LOC107943055, Haloacid dehalogenase-like hydrolase domain-containing protein Sgpp isoform X2 in Gossypium hirsutum [A0A1U8N399]

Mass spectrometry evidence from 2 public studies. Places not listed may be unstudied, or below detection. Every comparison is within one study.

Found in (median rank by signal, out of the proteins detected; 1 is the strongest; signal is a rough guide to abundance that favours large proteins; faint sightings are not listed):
mature pollen — rank 530 of 4400 (1 study)
pollen — rank 450 of 810 (1 study)
pollen, binucleate microspore stage — rank 1100 of 4500 (1 study)
anther — rank 940 of 3100 (1 study)
pollen, tetrad stage — rank 1700 of 4400 (1 study)
pollen, uninucleate microspore stage — rank 2100 of 4400 (1 study)